ADSS2 Adenylosuccinate synthetase isozyme 2 in Bos taurus

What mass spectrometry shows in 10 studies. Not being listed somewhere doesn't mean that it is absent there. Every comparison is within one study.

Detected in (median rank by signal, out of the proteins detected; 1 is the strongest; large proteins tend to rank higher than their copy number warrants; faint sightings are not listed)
- submandibular gland | no. 850 of 3100 (1 study)
- MDBK cells (Bos taurus with Caprine alphaherpesvirus 1) | no. 1100 of 3100 (1 study)
- MDBK cells | no. 1100 of 3100 (1 study)
- kidney | no. 1700 of 5200 (1 study)
- blastocyst | no. 1200 of 2200 (2 studies, 1100 to 1200)
- peripheral blood lymphocytes | no. 1300 of 1900 (1 study)
- rumen epithelium | no. 1600 of 3000 (1 study)
- arcuate nucleus | no. 2200 of 4300 (1 study)
- testis | no. 2300 of 4400 (1 study)
- myoblasts | no. 2600 of 4800 (1 study)

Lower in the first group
- conventional differentiation medium vs undifferentiated myoblasts in myoblast medium — primary bovine myoblast lines derived from skeletal muscle and expanded in culture — 1.5-fold (n=2)